**Rasd2 – GTP-binding protein Rhes in Mus musculus**

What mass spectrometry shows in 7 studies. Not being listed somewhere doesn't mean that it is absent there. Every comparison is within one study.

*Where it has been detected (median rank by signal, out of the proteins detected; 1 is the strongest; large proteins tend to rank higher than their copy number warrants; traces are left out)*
- quadriceps muscle	no. 380 of 3100 (1 study)
- striatum	no. 3600 of 6700 (4 studies, 2700 to 5200)
- MIN6 cells	no. 5300 of 8300 (1 study)

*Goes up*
- mouse MIN6 pancreatic beta-cells; Tmed6 knockdown vs control: 1.6-fold (n=4)

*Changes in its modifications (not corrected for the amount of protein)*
- S239 phosphorylation (P63032): isolated pancreatic islets of mice; norepinephrine (30 min) vs untreated: 1.3-fold lower (n=3)